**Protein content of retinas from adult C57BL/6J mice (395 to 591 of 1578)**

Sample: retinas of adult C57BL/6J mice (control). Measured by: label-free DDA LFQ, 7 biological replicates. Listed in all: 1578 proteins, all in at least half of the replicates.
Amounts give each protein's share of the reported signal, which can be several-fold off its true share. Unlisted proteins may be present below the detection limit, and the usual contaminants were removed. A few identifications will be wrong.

| rank | symbol | description | abundance (ppm) | seen in |
| --- | --- | --- | --- | --- |
| 395 | Cct4 | T-complex protein 1 subunit delta | 190 | 7/7 |
| 396 | Gfap | Glial fibrillary acidic protein | 190 | 7/7 |
| 397 | Rpl31 | Large ribosomal subunit protein eL31 | 190 | 7/7 |
| 398 | Pygm | Glycogen phosphorylase, muscle form | 190 | 7/7 |
| 399 | Pgls | 6-phosphogluconolactonase | 190 | 7/7 |
| 400 | Mapt | Microtubule-associated protein tau | 190 | 7/7 |
| 401 | Bin1 | Myc box-dependent-interacting protein 1 | 190 | 7/7 |
| 402 | Atp5pb | ATP synthase peripheral stalk subunit b, mitochondrial | 190 | 7/7 |
| 403 | Rab14 | Ras-related protein Rab-14 | 190 | 7/7 |
| 404 | Mapre3 | Microtubule-associated protein RP/EB family member 3 | 190 | 7/7 |
| 405 | Sec22b | Vesicle-trafficking protein SEC22b | 190 | 7/7 |
| 406 | Rnh1 | Ribonuclease inhibitor | 190 | 6/7 |
| 407 | Grhpr | Glyoxylate reductase/hydroxypyruvate reductase | 190 | 7/7 |
| 408 | Chtop | Chromatin target of PRMT1 protein | 190 | 7/7 |
| 409 | Rpl11 | Large ribosomal subunit protein uL5 | 190 | 7/7 |
| 410 | Gnai2 | Guanine nucleotide-binding protein G(i) subunit alpha-2 | 180 | 7/7 |
| 411 | Cndp2 | Cytosolic non-specific dipeptidase | 180 | 7/7 |
| 412 | Ndufs7 | NADH dehydrogenase [ubiquinone] iron-sulfur protein 7, mitochondrial | 180 | 7/7 |
| 413 | Rab1a | Ras-related protein Rab-1A | 180 | 7/7 |
| 414 | Aldh5a1 | Succinate-semialdehyde dehydrogenase, mitochondrial | 180 | 7/7 |
| 415 | Bcat1 | Branched-chain-amino-acid aminotransferase, cytosolic | 180 | 7/7 |
| 416 | Rbm14 | RNA-binding protein 14 | 180 | 7/7 |
| 417 | Rps2 | Small ribosomal subunit protein uS5 | 180 | 7/7 |
| 418 | Rpl7a | Large ribosomal subunit protein eL8 | 180 | 7/7 |
| 419 | Cnn3 | Calponin-3 | 180 | 7/7 |
| 420 | Hibadh | 3-hydroxyisobutyrate dehydrogenase, mitochondrial | 180 | 7/7 |
| 421 | Slc1a2 | Excitatory amino acid transporter 2 | 180 | 7/7 |
| 422 | Rpl8 | Large ribosomal subunit protein uL2 | 170 | 7/7 |
| 423 | Phgdh | D-3-phosphoglycerate dehydrogenase | 170 | 7/7 |
| 424 | Kiaa0513 | Uncharacterized protein KIAA0513 | 170 | 7/7 |
| 425 | Sf3b5 | Splicing factor 3B subunit 5 | 170 | 7/7 |
| 426 | Snx12 | Sorting nexin-12 | 170 | 7/7 |
| 427 | Gnb2 | Guanine nucleotide-binding protein G(I)/G(S)/G(T) subunit beta-2 | 170 | 7/7 |
| 428 | Capza1 | F-actin-capping protein subunit alpha-1 | 170 | 7/7 |
| 429 | Atp2b2 | Plasma membrane calcium-transporting ATPase 2 | 170 | 7/7 |
| 430 | Napg | Gamma-soluble NSF attachment protein | 170 | 7/7 |
| 431 | Gatd3 | Glutamine amidotransferase-like class 1 domain-containing protein 3, mitochondrial | 170 | 7/7 |
| 432 | Tpm1 | Tropomyosin alpha-1 chain | 170 | 7/7 |
| 433 | Gm11100 | Predicted gene 11100 | 170 | 7/7 |
| 434 | Pfas | Phosphoribosylformylglycinamidine synthase | 170 | 7/7 |
| 435 | Rbbp4 | Histone-binding protein RBBP4 | 170 | 7/7 |
| 436 | Napa | Alpha-soluble NSF attachment protein | 160 | 7/7 |
| 437 | Akr1b1 | Aldo-keto reductase family 1 member B1 | 160 | 7/7 |
| 438 | Eef1d | Elongation factor 1-delta | 160 | 7/7 |
| 439 | Actr1b | Beta-centractin | 160 | 7/7 |
| 440 | Itpa | Inosine triphosphate pyrophosphatase | 160 | 7/7 |
| 441 | Ndufb8 | NADH dehydrogenase [ubiquinone] 1 beta subcomplex subunit 8, mitochondrial | 160 | 7/7 |
| 442 | Dlat | Dihydrolipoyllysine-residue acetyltransferase component of pyruvate dehydrogenase complex, mitochondrial | 160 | 7/7 |
| 443 | Ganab | Neutral alpha-glucosidase AB | 160 | 7/7 |
| 444 | Nptn | Neuroplastin | 160 | 7/7 |
| 445 | Ddx17 | Probable ATP-dependent RNA helicase DDX17 | 160 | 7/7 |
| 446 | Rplp1 | Large ribosomal subunit protein P1 | 160 | 7/7 |
| 447 | Rida | 2-iminobutanoate/2-iminopropanoate deaminase | 160 | 7/7 |
| 448 | Ppm1a | Protein phosphatase 1A | 160 | 7/7 |
| 449 | Gucy2e | Retinal guanylyl cyclase 1 | 160 | 7/7 |
| 450 | Rab11a/Rab11b | Ras-related protein Rab-11A | 160 | 7/7 |
| 451 | Nherf1 | Na(+)/H(+) exchange regulatory cofactor NHE-RF1 | 160 | 7/7 |
| 452 | Pcp2 | Purkinje cell protein 2 | 150 | 7/7 |
| 453 | Actg1 | Actin, cytoplasmic 2 | 150 | 7/7 |
| 454 | Nsfl1c | NSFL1 cofactor p47 | 150 | 7/7 |
| 455 | Usp5 | Ubiquitin carboxyl-terminal hydrolase 5 | 150 | 7/7 |
| 456 | Hmgn1 | Non-histone chromosomal protein HMG-14 | 150 | 6/7 |
| 457 | Lman1 | Protein ERGIC-53 | 150 | 7/7 |
| 458 | Tuba4a | Tubulin alpha-4A chain | 150 | 7/7 |
| 459 | Selenbp1/Selenbp2 | Methanethiol oxidase | 150 | 7/7 |
| 460 | Luc7l2 | Putative RNA-binding protein Luc7-like 2 | 150 | 7/7 |
| 461 | Pycr3 | Pyrroline-5-carboxylate reductase 3 | 150 | 7/7 |
| 462 | Sdha | Succinate dehydrogenase [ubiquinone] flavoprotein subunit, mitochondrial | 150 | 7/7 |
| 463 | Hprt1 | Hypoxanthine-guanine phosphoribosyltransferase | 150 | 7/7 |
| 464 | Rps3a | Small ribosomal subunit protein eS1 | 150 | 7/7 |
| 465 | Rps6 | Small ribosomal subunit protein eS6 | 150 | 7/7 |
| 466 | Arl3 | ADP-ribosylation factor-like protein 3 | 150 | 7/7 |
| 467 | Gls | Glutaminase kidney isoform, mitochondrial | 150 | 7/7 |
| 468 | Tmpo | Lamina-associated polypeptide 2, isoforms alpha/zeta | 150 | 7/7 |
| 469 | Hnrnpf | Heterogeneous nuclear ribonucleoprotein F | 150 | 7/7 |
| 470 | Atp2b4 | Plasma membrane calcium-transporting ATPase 4 | 140 | 7/7 |
| 471 | Arhgdia | Rho GDP-dissociation inhibitor 1 | 140 | 7/7 |
| 472 | Ndufb6 | NADH dehydrogenase [ubiquinone] 1 beta subcomplex subunit 6 | 140 | 6/7 |
| 473 | Ruvbl2 | RuvB-like 2 | 140 | 7/7 |
| 474 | Rps7 | Small ribosomal subunit protein eS7 | 140 | 7/7 |
| 475 | Psmc3 | 26S proteasome regulatory subunit 6A | 140 | 7/7 |
| 476 | Cadm1 | Cell adhesion molecule 1 | 140 | 7/7 |
| 477 | Abca4 | Retinal-specific phospholipid-transporting ATPase ABCA4 | 140 | 7/7 |
| 478 | Rpl32/Rpl32-ps | Large ribosomal subunit protein eL32 | 140 | 7/7 |
| 479 | Rpl13 | Large ribosomal subunit protein eL13 | 140 | 7/7 |
| 480 | Aldh2 | Aldehyde dehydrogenase, mitochondrial | 140 | 7/7 |
| 481 | Basp1 | Brain acid soluble protein 1 | 140 | 7/7 |
| 482 | Gphn | Gephyrin | 140 | 7/7 |
| 483 | Tnr | Tenascin-R | 140 | 7/7 |
| 484 | Fh | Fumarate hydratase, mitochondrial | 140 | 7/7 |
| 485 | Gng2 | Guanine nucleotide-binding protein G(I)/G(S)/G(O) subunit gamma-2 | 140 | 6/7 |
| 486 | Atp6v1c1 | V-type proton ATPase subunit C 1 | 140 | 7/7 |
| 487 | Gsta4 | Glutathione S-transferase A4 | 140 | 7/7 |
| 488 | Dnm3 | Dynamin-3 | 140 | 6/7 |
| 489 | Septin7 | Septin-7 | 140 | 7/7 |
| 490 | Lasp1 | LIM and SH3 domain protein 1 | 140 | 7/7 |
| 491 | Nefl | Neurofilament light polypeptide | 140 | 7/7 |
| 492 | Tuba1a/Tuba3a | Tubulin alpha-1A chain | 140 | 7/7 |
| 493 | Pygb | Glycogen phosphorylase, brain form | 140 | 7/7 |
| 494 | Kras | GTPase KRas | 140 | 7/7 |
| 495 | Rps18 | Small ribosomal subunit protein uS13 | 140 | 7/7 |
| 496 | St13 | Hsc70-interacting protein | 140 | 7/7 |
| 497 | Epb41l3 | Band 4.1-like protein 3 | 140 | 7/7 |
| 498 | Dctn1 | Dynactin subunit 1 | 140 | 7/7 |
| 499 | Ccar2 | Cell cycle and apoptosis regulator protein 2 | 130 | 7/7 |
| 500 | Etfb | Electron transfer flavoprotein subunit beta | 130 | 7/7 |
| 501 | Rap1gds1 | Rap1 GTPase-GDP dissociation stimulator 1 | 130 | 7/7 |
| 502 | Crygs | Gamma-crystallin S | 130 | 7/7 |
| 503 | Ndufa4 | Cytochrome c oxidase subunit NDUFA4 | 130 | 6/7 |
| 504 | Sf1 | Splicing factor 1 | 130 | 7/7 |
| 505 | Snx3 | Sorting nexin-3 | 130 | 7/7 |
| 506 | Hdlbp | Vigilin | 130 | 6/7 |
| 507 | Ube2i | SUMO-conjugating enzyme UBC9 | 130 | 7/7 |
| 508 | Hspb1 | Heat shock protein beta-1 | 130 | 7/7 |
| 509 | Sae1 | SUMO-activating enzyme subunit 1 | 130 | 7/7 |
| 510 | Ppp1r7 | Protein phosphatase 1 regulatory subunit 7 | 130 | 7/7 |
| 511 | Cap1 | Adenylyl cyclase-associated protein 1 | 130 | 7/7 |
| 512 | Rab6b | Ras-related protein Rab-6B | 130 | 7/7 |
| 513 | Sfxn5 | Sideroflexin-5 | 130 | 7/7 |
| 514 | Igsf8 | Immunoglobulin superfamily member 8 | 130 | 7/7 |
| 515 | Gnaz | Guanine nucleotide-binding protein G(z) subunit alpha | 130 | 7/7 |
| 516 | Eci1 | Enoyl-CoA delta isomerase 1, mitochondrial | 130 | 7/7 |
| 517 | Ogdh | 2-oxoglutarate dehydrogenase complex component E1 | 130 | 7/7 |
| 518 | Srrm2 | Serine/arginine repetitive matrix protein 2 | 130 | 7/7 |
| 519 | Myo5a | Unconventional myosin-Va | 130 | 7/7 |
| 520 | Cox6a1 | Cytochrome c oxidase subunit 6A1, mitochondrial | 130 | 6/7 |
| 521 | Rhot1 | Mitochondrial Rho GTPase 1 | 130 | 7/7 |
| 522 | Pfn1 | Profilin-1 | 120 | 7/7 |
| 523 | Hnrnph2 | Heterogeneous nuclear ribonucleoprotein H2 | 120 | 7/7 |
| 524 | Rps27l/Rps27 | Small ribosomal subunit protein eS27-like | 120 | 7/7 |
| 525 | Acaa2 | 3-ketoacyl-CoA thiolase, mitochondrial | 120 | 7/7 |
| 526 | Rpl26 | Large ribosomal subunit protein uL24 | 120 | 6/7 |
| 527 | Ptges3 | Prostaglandin E synthase 3 | 120 | 7/7 |
| 528 | Gpm6b | Neuronal membrane glycoprotein M6-b | 120 | 7/7 |
| 529 | Pfn2 | Profilin-2 | 120 | 7/7 |
| 530 | Erlin2 | Erlin-2 | 120 | 7/7 |
| 531 | Psma6 | Proteasome subunit alpha type-6 | 120 | 7/7 |
| 532 | Atp6v1d | V-type proton ATPase subunit D | 120 | 7/7 |
| 533 | Tbca | Tubulin-specific chaperone A | 120 | 7/7 |
| 534 | Farsa | Phenylalanine--tRNA ligase alpha subunit | 120 | 7/7 |
| 535 | Rpl24 | Large ribosomal subunit protein eL24 | 120 | 7/7 |
| 536 | Lbhd1 | LBH domain containing 1 | 120 | 7/7 |
| 537 | Slc6a1 | Sodium- and chloride-dependent GABA transporter 1 | 120 | 7/7 |
| 538 | Ndufb11 | NADH dehydrogenase [ubiquinone] 1 beta subcomplex subunit 11, mitochondrial | 120 | 7/7 |
| 539 | Cp | Ceruloplasmin | 120 | 7/7 |
| 540 | Dync1i2 | Cytoplasmic dynein 1 intermediate chain 2 | 120 | 7/7 |
| 541 | Rtn3 | Reticulon-3 | 120 | 7/7 |
| 542 | Cyc1 | Cytochrome c1, heme protein, mitochondrial | 120 | 6/7 |
| 543 | Hnrnpa0 | Heterogeneous nuclear ribonucleoprotein A0 | 120 | 7/7 |
| 544 | Uqcrq | Cytochrome b-c1 complex subunit 8 | 120 | 7/7 |
| 545 | Rps16 | Small ribosomal subunit protein uS9 | 110 | 7/7 |
| 546 | Cnrip1 | CB1 cannabinoid receptor-interacting protein 1 | 110 | 7/7 |
| 547 | Txnl1 | Thioredoxin-like protein 1 | 110 | 7/7 |
| 548 | Cdc42 | Cell division control protein 42 homolog | 110 | 7/7 |
| 549 | Scamp1 | Secretory carrier-associated membrane protein 1 | 110 | 7/7 |
| 550 | Rps4x | Small ribosomal subunit protein eS4 | 110 | 7/7 |
| 551 | Capzb | F-actin-capping protein subunit beta | 110 | 7/7 |
| 552 | Slc16a1 | Monocarboxylate transporter 1 | 110 | 6/7 |
| 553 | Rps8 | Small ribosomal subunit protein eS8 | 110 | 7/7 |
| 554 | Khdrbs1 | KH domain-containing, RNA-binding, signal transduction-associated protein 1 | 110 | 7/7 |
| 555 | Rtcb | RNA-splicing ligase RtcB homolog | 110 | 7/7 |
| 556 | Napb | Beta-soluble NSF attachment protein | 110 | 7/7 |
| 557 | Psma1 | Proteasome subunit alpha type-1 | 110 | 7/7 |
| 558 | Pdxp | Chronophin | 110 | 7/7 |
| 559 | Rab7a | Ras-related protein Rab-7a | 110 | 7/7 |
| 560 | Sugt1 | Protein SGT1 homolog | 110 | 7/7 |
| 561 | Prpf19 | Pre-mRNA-processing factor 19 | 110 | 7/7 |
| 562 | Son | Protein SON | 110 | 7/7 |
| 563 | Aars1 | Alanine--tRNA ligase, cytoplasmic | 110 | 7/7 |
| 564 | Ndufc2 | NADH dehydrogenase [ubiquinone] 1 subunit C2 | 110 | 6/7 |
| 565 | Ndrg1 | Protein NDRG1 | 110 | 7/7 |
| 566 | Aamdc | Mth938 domain-containing protein | 110 | 7/7 |
| 567 | Fam136a | Protein FAM136A | 110 | 7/7 |
| 568 | Sv2b | Synaptic vesicle glycoprotein 2B | 110 | 7/7 |
| 569 | Phb2 | Prohibitin-2 | 110 | 7/7 |
| 570 | Pitpnm1 | Membrane-associated phosphatidylinositol transfer protein 1 | 110 | 7/7 |
| 571 | Vat1l | Synaptic vesicle membrane protein VAT-1 homolog-like | 110 | 7/7 |
| 572 | Myg1 | MYG1 exonuclease | 110 | 7/7 |
| 573 | Pgp | Glycerol-3-phosphate phosphatase | 100 | 7/7 |
| 574 | Srsf2 | Serine/arginine-rich splicing factor 2 | 100 | 7/7 |
| 575 | Ndufa13 | NADH dehydrogenase [ubiquinone] 1 alpha subcomplex subunit 13 | 100 | 7/7 |
| 576 | Ndufb4 | NADH dehydrogenase [ubiquinone] 1 beta subcomplex subunit 4 | 100 | 7/7 |
| 577 | Atp5f1c | ATP synthase F(1) complex subunit gamma, mitochondrial | 100 | 7/7 |
| 578 | Atp6v1g1 | V-type proton ATPase subunit G 1 | 100 | 7/7 |
| 579 | Pafah1b3 | Platelet-activating factor acetylhydrolase IB subunit alpha1 | 100 | 7/7 |
| 580 | Psmb4 | Proteasome subunit beta type-4 | 100 | 6/7 |
| 581 | Acot7 | Cytosolic acyl coenzyme A thioester hydrolase | 100 | 7/7 |
| 582 | Ctsd | Cathepsin D | 100 | 7/7 |
| 583 | Aldh7a1 | Alpha-aminoadipic semialdehyde dehydrogenase | 100 | 7/7 |
| 584 | Ndufs8 | NADH dehydrogenase [ubiquinone] iron-sulfur protein 8, mitochondrial | 100 | 7/7 |
| 585 | Macroh2a2 | Core histone macro-H2A.2 | 100 | 7/7 |
| 586 | Msn | Moesin | 100 | 7/7 |
| 587 | Etfa | Electron transfer flavoprotein subunit alpha, mitochondrial | 100 | 7/7 |
| 588 | Atp6v1g2 | V-type proton ATPase subunit G 2 | 100 | 7/7 |
| 589 | Rps14 | Small ribosomal subunit protein uS11 | 100 | 7/7 |
| 590 | Uqcrh | Cytochrome b-c1 complex subunit 6, mitochondrial | 100 | 6/7 |
| 591 | Hdac2/Hdac1 | Histone deacetylase 2 | 100 | 7/7 |